## Mus musculus Psmd2 – 26S proteasome non-ATPase regulatory subunit 2 (entries 1 to 258 of 516)

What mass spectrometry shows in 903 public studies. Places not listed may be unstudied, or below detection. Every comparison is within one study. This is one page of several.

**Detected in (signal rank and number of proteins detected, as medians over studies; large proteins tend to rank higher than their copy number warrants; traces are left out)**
reticulocytes	no. 37 of 2000 (1 study)
B16-F10 cells	no. 120 of 7400 (1 study)
spinal cord neural stem cells	no. 100 of 5400 (1 study)
spermatocytes	no. 130 of 7000 (1 study)
embryo head	no. 140 of 7400 (1 study)
lung fibroblasts	no. 150 of 7100 (1 study)
B16 cells	no. 130 of 5600 (1 study)
ML-1 cells	no. 160 of 7000 (1 study)
cortical neurons (Mus musculus with West Nile virus)	no. 150 of 4800 (1 study)
LLC cells	no. 160 of 5500 (1 study)
CGR8 cells	no. 170 of 6000 (1 study)
N9 microglia	no. 180 of 6300 (1 study)
muscle satellite cells	no. 120 of 2700 (1 study)
E0771 cells	no. 170 of 6000 (1 study)
TtT/GF cells	no. 100 of 2000 (1 study)
neocortex	no. 160 of 5100 (1 study)
somites	no. 220 of 7500 (1 study)
anterior presomitic mesoderm	no. 220 of 7500 (1 study)
NSC-34 cells	no. 200 of 6300 (1 study)
Ba/F3 cells	no. 180 of 4900 (3 studies, 150 to 220)
posterior presomitic mesoderm	no. 220 of 7400 (1 study)
lens fiber cells	no. 120 of 2300 (1 study)
lymph node T cells	no. 220 of 7000 (1 study)
LM3 cells	no. 200 of 5800 (1 study)
CLU177 cells	no. 170 of 4100 (1 study)
sperm	no. 180 of 4200 (3 studies, 160 to 280)
iKras PDAC cells	no. 200 of 5100 (1 study)
head	no. 210 of 5800 (1 study)
MPC3 cells	no. 140 of 2500 (1 study)
testis	no. 220 of 5500 (8 studies, middle half 150 to 380)
pericytes	no. 210 of 5000 (1 study)
MutuDC cells	no. 240 of 6400 (1 study)
KPK cells	no. 180 of 3700 (1 study)
AML cells	no. 230 of 5600 (1 study)
spinal cord stem cell cultures	no. 220 of 4900 (1 study)
fibroblasts	no. 250 of 6400 (2 studies, 210 to 290)
cortical cultures (Mus musculus with Human alphaherpesvirus 1)	no. 200 of 4100 (1 study)
gastruloids	no. 220 of 5000 (1 study)
lens	no. 180 of 3100 (2 studies, 120 to 240)
activated B cells	no. 300 of 7800 (2 studies, 240 to 350)
MH22a cells	no. 270 of 6300 (1 study)
retinal progenitor cells	no. 240 of 4700 (1 study)
blood progenitor cells	no. 310 of 8300 (1 study)
alveolar type 2 cells	no. 210 of 3700 (1 study)
Pfa1 cells	no. 220 of 4100 (1 study)
Th2 cells	no. 290 of 7200 (2 studies, 160 to 430)
liver sinusoidal endothelial cells	no. 280 of 6500 (1 study)
kidney medullary cells	no. 230 of 4200 (1 study)
diaphragm	no. 280 of 6100 (1 study)
mini-oocytes	no. 290 of 6000 (1 study)
activated CD4+ T cells	no. 250 of 4600 (2 studies, 230 to 270)
dendritic cells	no. 87 of 560 (1 study)
cytotoxic T cells	no. 300 of 6600 (5 studies, 210 to 370)
preosteoclasts	no. 280 of 5600 (1 study)
NCU10K cells	no. 230 of 3600 (1 study)
skin fibroblasts	no. 290 of 5400 (1 study)
neural progenitor cells	no. 190 of 2400 (3 studies, 130 to 520)
NIH-3T3 cells	no. 260 of 4300 (9 studies, middle half 210 to 460)
spermatogonia	no. 310 of 5900 (2 studies, 120 to 490)
round spermatids	no. 320 of 6100 (2 studies, 110 to 520)
Th17 cells	no. 280 of 4600 (2 studies, 240 to 320)
bone marrow inflammatory monocytes	no. 340 of 6700 (1 study)
lymph node fibroblastic reticular cells	no. 220 of 2800 (1 study)
RAW264.7 cells (Mus musculus with Streptococcus suis)	no. 230 of 2800 (1 study)
T-cell blasts	no. 280 of 4100 (1 study)
lung tumor	no. 310 of 5000 (2 studies, 210 to 410)
CT26 cells	no. 200 of 2100 (1 study)
ileum	no. 340 of 6100 (1 study)
AML12 cells	no. 280 of 4100 (3 studies, 260 to 930)
distal colon	no. 350 of 6000 (1 study)
tail tendon	no. 220 of 2300 (1 study)
cortico-hippocampal neurons	no. 280 of 3800 (1 study)
lacrimal gland	no. 180 of 1500 (1 study)
granulosa cells	no. 260 of 3200 (1 study)
muscle	no. 280 of 3500 (3 studies, 270 to 350)
rectus femoris muscle	no. 250 of 2700 (1 study)
Hoxb8 progenitor cells	no. 330 of 4800 (1 study)
nucleus pulposus	no. 310 of 4300 (1 study)
activated splenocytes	no. 340 of 5000 (1 study)
proximal colon	no. 370 of 5900 (1 study)
KP-1 cells	no. 290 of 3600 (1 study)
bone marrow pro/pre-B cells	no. 310 of 4200 (1 study)
lung tumor-derived cells	no. 200 of 1800 (1 study)
hepatocellular carcinoma tumor	no. 160 of 1100 (1 study)
prefrontal cortex	no. 360 of 5600 (4 studies, 310 to 450)
immortalized macrophages	no. 290 of 3400 (2 studies, 240 to 330)
hippocampal neurons	no. 420 of 7300 (2 studies, 290 to 540)
cortical thymic epithelial cells	no. 260 of 2900 (1 study)
bEnd.3 cells	no. 360 of 5300 (2 studies, 200 to 520)
spinal cord macrophages	no. 450 of 8400 (1 study)
B cells	no. 390 of 6000 (3 studies, 170 to 400)
cortical astrocytes	no. 310 of 3900 (2 studies, 180 to 440)
colon epithelial cells	no. 340 of 4700 (5 studies, 170 to 810)
spleen B cells	no. 400 of 5900 (2 studies, 360 to 440)
primary myoblasts	no. 370 of 5000 (2 studies, 230 to 510)
CD8+ T cells	no. 420 of 6500 (15 studies, middle half 330 to 600)
cortical projection neurons	no. 200 of 1400 (1 study)
primary neurons	no. 380 of 5000 (2 studies, 350 to 410)
spleen T cells	no. 310 of 3300 (1 study)
back skin	no. 330 of 3600 (1 study)
colon (Mus musculus with Citrobacter rodentium)	no. 380 of 4700 (1 study)
alveolar macrophages	no. 350 of 4000 (1 study)
RIL-175 cells	no. 240 of 1900 (1 study)
blastocyst	no. 360 of 4200 (5 studies, 210 to 660)
tenocytes	no. 450 of 6200 (1 study)
IMG microglial cells	no. 500 of 7700 (2 studies, 490 to 510)
embryonic cerebral cortex	no. 450 of 6200 (2 studies, 380 to 520)
BV-2 cells	no. 450 of 6000 (5 studies, 130 to 650)
podocytes	no. 430 of 5500 (2 studies, 270 to 580)
osteoclasts	no. 340 of 3400 (1 study)
embryo	no. 430 of 5400 (2 studies, 240 to 620)
cardiac endothelial cells	no. 270 of 2100 (1 study)
spleen	no. 470 of 6300 (12 studies, middle half 300 to 720)
reprogrammed hepatocytes	no. 370 of 3800 (1 study)
embryonic fibroblasts	no. 420 of 4800 (26 studies, middle half 300 to 600)
MII oocytes	no. 370 of 3800 (4 studies, 330 to 760)
cardiac outflow tract	no. 480 of 6200 (1 study)
Hoxb8-FL cells	no. 310 of 2600 (1 study)
activated T cells	no. 290 of 2300 (1 study)
GT1-7 cells	no. 370 of 3700 (1 study)
intestinal organoids	no. 420 of 4600 (3 studies, 280 to 820)
hippocampal slice culture	no. 260 of 1800 (1 study)
cancer-associated fibroblasts	no. 460 of 5500 (1 study)
CD4+ T cells	no. 490 of 6100 (9 studies, middle half 350 to 580)
lung neutrophils	no. 400 of 4000 (2 studies, 320 to 480)
bone marrow monocytes	no. 400 of 4100 (1 study)
paw skin	no. 530 of 6900 (2 studies, 180 to 880)
cortical cultures	no. 330 of 2700 (2 studies, 260 to 400)
small cell lung cancer cells	no. 490 of 5700 (1 study)
pancreatic islets	no. 490 of 5700 (6 studies, 180 to 1100)
mixed forebrain culture	no. 370 of 3300 (1 study)
small intestine	no. 480 of 5200 (3 studies, 400 to 1200)
embryonic stem cells	no. 470 of 4900 (26 studies, middle half 220 to 740)
pancreatic epithelial cells	no. 490 of 5400 (1 study)
neural stem cells	no. 400 of 3600 (4 studies, 300 to 550)
liver endothelial cells	no. 430 of 4100 (1 study)
glomeruli	no. 660 of 9700 (1 study)
colon epithelium (Mus musculus with Citrobacter rodentium)	no. 530 of 6300 (1 study)
germinal vesicle oocytes	no. 420 of 3800 (2 studies, 400 to 430)
pancreas	no. 360 of 2700 (5 studies, 250 to 1200)
forepaw	no. 400 of 3500 (1 study)
Hoxb8-derived neutrophils	no. 430 of 3900 (1 study)
monocytic MDSCs	no. 300 of 1900 (1 study)
C2C12 cells	no. 550 of 6100 (2 studies, 470 to 640)
peritoneal mast cells	no. 490 of 4700 (1 study)
mIMCD-3 cells	no. 520 of 5100 (2 studies, 450 to 580)
ovary	no. 610 of 6900 (2 studies, 370 to 840)
peripheral nerve	no. 400 of 2900 (1 study)
natural killer cells	no. 500 of 4600 (2 studies, 420 to 560)
lineage-negative bone marrow cells	no. 470 of 4000 (1 study)
bone marrow neutrophils	no. 460 of 3700 (4 studies, 320 to 1000)
full-grown oocytes	no. 420 of 3200 (2 studies, 380 to 460)
fetal liver HSPCs	no. 460 of 3800 (1 study)
naive CD8+ T cells	no. 520 of 4700 (2 studies, 320 to 730)
ventral tegmental area	no. 440 of 3200 (1 study)
calvarial osteoblasts	no. 540 of 4800 (1 study)
preCFU-E bone marrow progenitors	no. 520 of 4400 (1 study)
C2C12 myoblasts	no. 320 of 1700 (1 study)
pancreatic cancer organoids	no. 560 of 5100 (1 study)
bone marrow-derived macrophages	no. 470 of 3600 (13 studies, middle half 280 to 700)
neuroblastoma tumor	no. 720 of 8200 (2 studies, 710 to 730)
cortical neurons	no. 550 of 4900 (9 studies, middle half 200 to 590)
Neuro-2a cells	no. 580 of 5200 (4 studies, 410 to 710)
lung adenocarcinoma cells	no. 600 of 5500 (1 study)
thymus	no. 720 of 7800 (3 studies, 280 to 1100)
Pfa1 embryonic fibroblasts	no. 360 of 1900 (1 study)
oocytes	no. 370 of 2000 (8 studies, middle half 290 to 550)
soleus muscle	no. 530 of 4200 (7 studies, 280 to 820)
neural retina	no. 650 of 6200 (2 studies, 440 to 860)
aortic arch	no. 370 of 1900 (2 studies, 310 to 420)
late 2-cell embryo	no. 600 of 5200 (2 studies, 360 to 850)
triceps brachii muscle	no. 370 of 2000 (1 study)
preMegE bone marrow progenitors	no. 540 of 4200 (1 study)
EpH4 cells	no. 360 of 1800 (1 study)
hematopoietic progenitor cells	no. 690 of 6600 (1 study)
blood basophils	no. 510 of 3700 (1 study)
Y1 cells	no. 490 of 3400 (1 study)
intestine	no. 660 of 6000 (4 studies, 410 to 1100)
MIN6 cells	no. 640 of 5600 (2 studies, 260 to 1000)
heart infarct border zone	no. 460 of 2900 (1 study)
dorsal root ganglion	no. 760 of 7900 (3 studies, 680 to 860)
MEF cells	no. 610 of 5100 (1 study)
suprachiasmatic nucleus	no. 330 of 1500 (1 study)
γδT17 cells	no. 670 of 6100 (1 study)
pre-B cells	no. 470 of 3000 (2 studies, 250 to 700)
cultured hippocampal neurons	no. 580 of 4400 (1 study)
heart left ventricle	no. 470 of 2900 (7 studies, 260 to 620)
late 1-cell embryo	no. 640 of 5200 (2 studies, 360 to 920)
leukemia stem cells	no. 690 of 6100 (2 studies, 600 to 770)
synovial fluid	no. 390 of 2000 (1 study)
T cells	no. 630 of 5100 (4 studies, 480 to 740)
bone marrow-derived macrophages (Mus musculus with Mycobacterium avium)	no. 410 of 2100 (1 study)
gastric epithelial cells	no. 590 of 4400 (1 study)
left ventricle	no. 610 of 4600 (7 studies, 190 to 1400)
thalamus	no. 640 of 5200 (2 studies, 400 to 890)
C2C12 myotubes	no. 550 of 3700 (4 studies, 460 to 760)
2-cell embryo	no. 390 of 1800 (2 studies, 360 to 420)
4-cell embryo	no. 380 of 1700 (4 studies, 290 to 790)
8-cell embryo	no. 400 of 1900 (4 studies, 290 to 780)
gonadal adipose tissue	no. 730 of 6400 (1 study)
hematopoietic stem cells	no. 360 of 1500 (3 studies, 350 to 800)
peritoneal exudate cells	no. 630 of 4700 (1 study)
cultured microglia	no. 780 of 7000 (1 study)
RAW264.7 cells	no. 650 of 4900 (5 studies, 390 to 900)
hepatoma cells	no. 860 of 8600 (1 study)
bone marrow	no. 480 of 2600 (5 studies, 380 to 690)
bone marrow-derived dendritic cells	no. 500 of 2900 (2 studies, 370 to 630)
embryonic heart ventricle	no. 210 of 500 (1 study)
3T3-L1 adipocytes	no. 510 of 3000 (1 study)
forebrain	no. 640 of 4700 (2 studies, 630 to 650)
cecum	no. 610 of 4200 (1 study)
1-cell embryo	no. 420 of 2000 (2 studies, 400 to 440)
oocytes and preimplantation embryos	no. 480 of 2600 (1 study)
sublingual gland	no. 590 of 3900 (1 study)
femur	no. 750 of 6200 (1 study)
submandibular gland	no. 590 of 3900 (1 study)
midbrain	no. 690 of 5100 (1 study)
colon	no. 560 of 3300 (12 studies, middle half 490 to 770)
pluripotent stem cells	no. 820 of 7000 (1 study)
striatum	no. 690 of 4900 (10 studies, middle half 650 to 730)
Hoxb8-derived macrophages	no. 710 of 5100 (2 studies, 540 to 870)
liver	no. 670 of 4500 (94 studies, middle half 460 to 910)
heart	no. 580 of 3400 (35 studies, middle half 430 to 900)
astrocytes	no. 820 of 6800 (2 studies, 570 to 1100)
hippocampus	no. 650 of 4200 (45 studies, middle half 550 to 920)
mast cells	no. 820 of 6600 (1 study)
metaphase II oocytes	no. 410 of 1600 (1 study)
large intestine	no. 870 of 7300 (1 study)
macrophages	no. 760 of 5500 (2 studies, 450 to 1100)
marginal zone B cells	no. 720 of 4900 (1 study)
splenic marginal zone B cells	no. 720 of 4900 (1 study)
cerebral cortex	no. 700 of 4500 (15 studies, middle half 290 to 760)
extensor digitorum longus muscle	no. 600 of 3400 (2 studies, 440 to 760)
kidney	no. 730 of 4800 (28 studies, middle half 580 to 1000)
BMA3.1A7 cells	no. 790 of 5500 (1 study)
forearm bone	no. 850 of 6400 (1 study)
forebrain excitatory neurons	no. 730 of 4700 (1 study)
olfactory bulb	no. 650 of 3600 (3 studies, 380 to 840)
lung	no. 770 of 5000 (22 studies, middle half 440 to 950)
brain	no. 720 of 4400 (46 studies, middle half 500 to 940)
pancreatic cancer cells	no. 920 of 7100 (1 study)
adipose tissue	no. 880 of 6500 (1 study)
medial prefrontal cortex	no. 530 of 2400 (1 study)
stomach	no. 960 of 7700 (3 studies, 620 to 1000)
hypothalamus	no. 680 of 3900 (9 studies, middle half 530 to 840)
pelvis	no. 850 of 6100 (1 study)
flexor digitorum brevis muscle	no. 450 of 1700 (1 study)
colon absorptive progenitor cells	no. 440 of 1600 (1 study)
calvaria	no. 750 of 4600 (1 study)
ear dermis	no. 500 of 2000 (1 study)
mesangial cells	no. 660 of 3500 (1 study)
glomerular endothelial cells	no. 710 of 4000 (1 study)
retina	no. 630 of 3100 (15 studies, middle half 480 to 920)
subcutaneous adipose tissue	no. 890 of 6200 (2 studies, 760 to 1000)
colon crypt stem cells	no. 460 of 1600 (1 study)
skeletal muscle	no. 650 of 3200 (16 studies, middle half 390 to 930)
kidney tubules	no. 890 of 6100 (2 studies, 850 to 930)
microglia	no. 870 of 5600 (10 studies, middle half 530 to 1000)